Pseudomonas aeruginosa Putative export protein (PA14_24330)

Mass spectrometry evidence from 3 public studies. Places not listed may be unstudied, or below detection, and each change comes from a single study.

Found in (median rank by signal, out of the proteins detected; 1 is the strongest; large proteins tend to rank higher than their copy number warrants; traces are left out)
  cultured cells — #1400 of 3600 (2 studies, 1000 to 1800)

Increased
  10 µM calprotectin vs untreated [Pseudomonas aeruginosa PA14 cells grown in metal-replete chemically defined medium]: quantified only in Calprotectin (n=5)
  transition to carbon starvation (immediately after switch) vs 48 h nitrogen starvation [Pseudomonas aeruginosa UCBPP-PA14 cells in MOPS minimal medium]: 2.1x (n=4)
  24 h carbon starvation (after nitrogen starvation) vs 48 h nitrogen starvation [Pseudomonas aeruginosa UCBPP-PA14 cells in MOPS minimal medium]: 2.2x (n=4)

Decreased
  nutrient-replete growth vs 48 h nitrogen starvation [Pseudomonas aeruginosa UCBPP-PA14 cells in MOPS minimal medium]: 1.8x (n=4)